## TTC3, E3 ubiquitin-protein ligase TTC3, Homo sapiens [P53804]

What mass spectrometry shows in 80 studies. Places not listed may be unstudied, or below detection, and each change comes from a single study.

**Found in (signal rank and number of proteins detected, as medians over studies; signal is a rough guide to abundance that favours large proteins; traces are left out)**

myotubes | no. 220 of 4800 (1 study)
A549-ACE2 cells (Homo sapiens with Severe acute respiratory syndrome-related coronavirus) | no. 280 of 5700 (1 study)
A549-ACE2 cells (Homo sapiens with Severe acute respiratory syndrome coronavirus 2) | no. 310 of 5700 (1 study)
A549-ACE2 cells | no. 430 of 5700 (1 study)
D283 Med cells | no. 1000 of 9600 (1 study)
gingiva | no. 520 of 1400 (1 study)
hCMEC/D3 cells | no. 1000 of 3200 (1 study)
skull | no. 1400 of 5100 (1 study)
skull bone marrow | no. 1500 of 4300 (1 study)
mesenchymal stem cells | no. 2800 of 7200 (2 studies, 1600 to 3900)
T-ALL cells | no. 3200 of 7500 (1 study)
gastric cancer cell lines | no. 3300 of 7500 (1 study)
TT cells | no. 3600 of 8100 (1 study)
cancer cell lines | no. 3400 of 7300 (1 study)
iPSC-derived neuronal cells | no. 3700 of 7600 (1 study)
HEK293 Flp-In cells | no. 3800 of 8400 (1 study)
THP-1 cells (Homo sapiens with Semliki Forest virus) | no. 2900 of 4900 (1 study)
astrocytes (Homo sapiens with Severe acute respiratory syndrome coronavirus 2) | no. 3100 of 5600 (1 study)
bone marrow mesenchymal stromal cells | no. 3300 of 5800 (1 study)
astrocytes (Homo sapiens with Human immunodeficiency virus 1 with Severe acute respiratory syndrome coronavirus 2) | no. 3200 of 5600 (1 study)
A549 cells | no. 3800 of 7400 (3 studies, 1500 to 5000)
NCI-H929 cells | no. 4000 of 8500 (1 study)
RCC4 cells | no. 3600 of 6300 (1 study)
naive T cells | no. 3400 of 5400 (1 study)
iPSC-derived astrocytes (Homo sapiens with JC polyomavirus) | no. 4200 of 7600 (1 study)
pancreatic neuroendocrine neoplasm | no. 4100 of 7000 (1 study)
memory T cells | no. 3600 of 5500 (1 study)
iPSC-derived neural cells | no. 4500 of 8300 (1 study)
astrocytes | no. 3800 of 5600 (1 study)
JJN-3 cells | no. 4700 of 8400 (1 study)
lentoid bodies | no. 4800 of 8700 (1 study)
RC-K8 cells | no. 4600 of 7800 (1 study)
HEK293 cells | no. 4300 of 6500 (6 studies, 1600 to 6100)
HEK293T cells | no. 4800 of 7800 (2 studies, 4400 to 5200)
VCaP cells | no. 4600 of 7100 (1 study)
KCNR cells | no. 5100 of 8700 (1 study)
Flp-In T-REx 293 cells | no. 5100 of 8300 (1 study)
embryonic stem cells | no. 5500 of 9300 (2 studies, 4800 to 6100)
BT-549 cells | no. 4900 of 7500 (1 study)
Huh7 cells | no. 5900 of 10000 (2 studies, 5700 to 6100)
hESC-derived organoids | no. 4900 of 7200 (1 study)
hippocampal graft (Homo sapiens with Mus musculus) | no. 5100 of 7600 (1 study)
kidney tubular epithelial cells | no. 5600 of 9200 (1 study)
LS180 cells | no. 6200 of 11000 (1 study)
HT-1080 cells | no. 5700 of 8900 (1 study)
MAST109 cells | no. 5800 of 8700 (1 study)
blood outgrowth endothelial cells | no. 5700 of 8300 (1 study)
iPSC-derived dopaminergic neurons | no. 5900 of 8800 (1 study)
1321N1 cells | no. 6500 of 11000 (1 study)
HCT116 cells | no. 6600 of 11000 (1 study)
MDA-MB-468 cells | no. 6600 of 11000 (1 study)
aortic endothelial cells | no. 5900 of 8600 (1 study)
SH-SY5Y cells | no. 6000 of 8700 (3 studies, 5200 to 6400)
Mast97 cells | no. 6000 of 8700 (1 study)
PSN1 cells | no. 6100 of 8900 (1 study)
IMR-90 cells | no. 6100 of 8800 (1 study)
embryoid bodies | no. 6300 of 9000 (1 study)
SK-MEL-28 cells | no. 7100 of 11000 (1 study)

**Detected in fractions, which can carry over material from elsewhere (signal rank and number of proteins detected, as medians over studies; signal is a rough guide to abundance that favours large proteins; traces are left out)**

engineered vascular tissue, ECM-enriched extract (guanidine) | no. 1900 of 7800 (1 study)

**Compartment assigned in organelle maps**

Golgi apparatus, including endosome and lysosome | MCF7 cells, NCI-H322 cells

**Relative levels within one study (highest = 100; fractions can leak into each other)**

MDA-MB-157 cells 100, HCC1419 cells 98, SUM149PT cells 74, CAL-51 cells 70, down to HCC38 cells 50
697 cells 100, RPMI-8402 cells 94, KARPAS-45 cells 88, P12-ICHIKAWA cells 87, down to HPB-ALL cells 37
TT cells 100, COR-L24 cells 6, KYSE-270 cells 5
skull 100, pelvis 41, vertebra 26

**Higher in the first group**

SARS-CoV-2 infection vs mock [primary human brain astrocytes cultured from healthy cortical tissue]: 1.5-fold (n=3)
HIV-1 and SARS-CoV-2 co-infection vs mock [primary human brain astrocytes cultured from healthy cortical tissue]: 1.5-fold (n=3)
Torin vs DMSO [cultured human cells (FamB set)]: 2.2-fold (n=4)
polychromatophilic stage vs late basophilic stage [FACS-sorted erythroid cells from in vitro differentiation of human CD34+ hematopoietic stem and progenitor cells]: 2.2-fold (n=4)
MG132 (from 2 h after infection) vs no MG132, in vaccinia virus infection at 12 h [human HFFF-TERT fibroblasts]: 1.8-fold (n=3)
day 1 vs day 0 of neuronal differentiation [H9 human embryonic stem cells differentiating into induced neurons by NGN2 induction]: 1.4-fold (n=2)
day 2 vs day 0 of neuronal differentiation [H9 human embryonic stem cells differentiating into induced neurons by NGN2 induction]: 1.7-fold (n=2)
day 4 vs day 0 of neuronal differentiation [H9 human embryonic stem cells differentiating into induced neurons by NGN2 induction]: 2.6-fold (n=2)
day 6 vs day 0 of neuronal differentiation [H9 human embryonic stem cells differentiating into induced neurons by NGN2 induction]: 2.8-fold (n=2); this study has 3 more such comparisons
day 7 of neuronal induction vs undifferentiated iPSCs [human iPSC-derived cells carrying doxycycline-inducible NGN2, cultured feeder-free]: quantified only in Day 7 neurons (n=3)
day 7 of neuronal differentiation vs undifferentiated iPSCs [human KOLF2.1J iPSCs differentiated into neurons in culture]: 5-fold (n=5)
day 10 of neuronal differentiation vs undifferentiated iPSCs [human KOLF2.1J iPSCs differentiated into neurons in culture]: 4.4-fold (n=5)
day 14 of neuronal differentiation vs undifferentiated iPSCs [human KOLF2.1J iPSCs differentiated into neurons in culture]: 3.9-fold (n=5)
day 21 of neuronal differentiation vs undifferentiated iPSCs [human KOLF2.1J iPSCs differentiated into neurons in culture]: 3.7-fold (n=5)
day 4 of differentiation vs day 0 iPSCs [human Ff-I01 iPSCs differentiated into hepatocyte-like cells in 2D culture]: 2.3-fold (n=2)
day 7 of differentiation vs day 0 iPSCs [human Ff-I01 iPSCs differentiated into hepatocyte-like cells in 2D culture]: 2.3-fold (n=3)
day 9 of differentiation vs day 0 iPSCs [human Ff-I01 iPSCs differentiated into hepatocyte-like cells in 2D culture]: 3.8-fold (n=3)
day 11 of differentiation vs day 0 iPSCs [human Ff-I01 iPSCs differentiated into hepatocyte-like cells in 2D culture]: 3.3-fold (n=3); this study has 2 more such comparisons
heat shock (1 h recovery) vs mock shock [NP-40-soluble proteins of human K562 cells]: 1.6-fold (n=3)
heat shock (2 h recovery) vs mock shock [NP-40-soluble proteins of human K562 cells]: 1.4-fold (n=3)
Semliki Forest virus infection vs mock [human THP-1 cells]: 1.7-fold (n=4)

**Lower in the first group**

DZNep vs vehicle, SARS-CoV infected [human A549-ACE2 cells]: 1.6-fold (n=4)
alpha variant SARS-CoV-2 (7 days) vs not infected [human Calu-3 lung adenocarcinoma cells]: 1.9-fold (n=3)
YRDC knockdown vs control knockdown, both in high threonine medium [human GSC456 glioblastoma stem cells]: 2-fold (n=4)
FLAG-UPF3A overexpression vs wild type [human HEK293 cells]: quantified only in wild type (n=4)
doxycycline-induced SPG7 E409Q vs uninduced (DMSO) [human HEK cells with inducible His-tagged SPG7]: 1.7-fold (n=5)
narciclasine (24 h) vs DMSO [human HMC3 microglial cells]: 5.1-fold (n=3)
Torin2 (24 h) vs DMSO [human HMC3 microglial cells]: 2.7-fold (n=3)
DMAG-17 (3 days) vs untreated [proliferative early-passage human IMR90 lung fibroblasts]: quantified only in untreated (n=3)
lesional vs non-lesional skin of psoriasis patients [laser-microdissected inner epidermis (excluding stratum corneum) of human skin biopsies]: 1.6-fold (n=8)
IGF1 supplementation vs none, day 5 of differentiation [primary human myotubes differentiated in culture from skeletal muscle myoblasts in serum-free medium]: 1.6-fold (n=4)
IGF1 supplementation vs none, day 7 of differentiation [primary human myotubes differentiated in culture from skeletal muscle myoblasts in serum-free medium]: 1.6-fold (n=4)
IGF1 supplementation vs none, day 8 of differentiation [primary human myotubes differentiated in culture from skeletal muscle myoblasts in serum-free medium]: 1.8-fold (n=4)
IGF1 supplementation vs none, day 9 of differentiation [primary human myotubes differentiated in culture from skeletal muscle myoblasts in serum-free medium]: 1.7-fold (n=4)
IGF1 supplementation vs none, day 10 of differentiation [primary human myotubes differentiated in culture from skeletal muscle myoblasts in serum-free medium]: 1.9-fold (n=4)
IFN-γ (48 h) vs no IFN-γ, both with negative control siRNA [human NCI-H1944 lung adenocarcinoma cells]: 1.5-fold (n=3)
IFN-γ (48 h) vs no IFN-γ, both with PTP4A1 siRNA [human NCI-H1944 lung adenocarcinoma cells]: 1.4-fold (n=3)
compound T (48 h) vs DMSO [human NCI-H660 cells]: 1.8-fold (n=3)
compound T (48 h) vs DMSO [human PC3 cells]: 3.4-fold (n=3)
CTCF degradation by IAA (48 h) vs untreated [human SEM B-cell acute lymphoblastic leukemia cells carrying an auxin-inducible degron on CTCF]: 1.3-fold (n=3)
temozolomide for 3 days vs untreated [human U251 glioblastoma cells under continuous temozolomide treatment]: 1.9-fold (n=5)
temozolomide for 6 days vs untreated [human U251 glioblastoma cells under continuous temozolomide treatment]: quantified only in Day 0 (n=5)
100 mM ethanol for 48 h vs untreated [human VL-17A cells (HepG2 derivative overexpressing alcohol dehydrogenase and CYP2E1)]: 1.6-fold (n=5)

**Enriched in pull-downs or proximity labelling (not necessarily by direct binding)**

ADAR1 p150 wild-type bait vs GFP control bait, interferon treated [tagged-bait pull-downs from human Flp-In T-REx 293 cells]: quantified only in p150 WT IFN (n=3)
SH-SZT2 pull-down (starved) vs SH-GFP pull-down [anti-Strep pull-downs from human HEK293 Flp-In T-REx cells inducibly expressing SH-tagged bait]: quantified only in SZT2 starved (n=6)
wild-type GCase pull-down vs empty vector control [anti-FLAG pull-downs from human Flp-In T-REx HEK293 cells inducibly expressing V5-FLAG-tagged GCase or empty vector]: quantified only in WT GCase (n=2)
E326K GCase pull-down vs empty vector control [anti-FLAG pull-downs from human Flp-In T-REx HEK293 cells inducibly expressing V5-FLAG-tagged GCase or empty vector]: quantified only in E326K GCase (n=2)
L444P GCase pull-down vs empty vector control [anti-FLAG pull-downs from human Flp-In T-REx HEK293 cells inducibly expressing V5-FLAG-tagged GCase or empty vector]: quantified only in L444P GCase (n=2)

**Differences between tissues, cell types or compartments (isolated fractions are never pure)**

membrane/organelle fraction vs cytosol, resting cells [Homo sapiens CD4+ T cells]: 2.2-fold lower (n=3)
skull vs pelvis [Homo sapiens]: 2.5-fold higher (n=15)
skull vs vertebra [Homo sapiens]: 3.4-fold higher (n=15)
fibroblast-like synoviocytes vs mesenchymal stromal cells [Homo sapiens]: 2.1-fold lower (n=5)

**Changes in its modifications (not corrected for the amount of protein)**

S1009 phosphorylation (P53804): 10% serum (10 min) vs untreated [human HaCaT cells]: 4.5-fold higher (n=4)
S1009 phosphorylation (P53804): 10% serum (10 min) vs untreated [human ML-1 cells]: 3-fold higher (n=4)
S1009 phosphorylation (P53804): cisplatin for 24 h vs untreated, V5 control cells [human OVCAR5 ovarian cancer cells]: 1.8-fold higher (n=4)
S1819 phosphorylation (P53804): DYRK1B-SFB overexpression (doxycycline, 36 h) vs DYRK1B control line [human RPE1 epithelial cells]: 1.6-fold lower (n=2)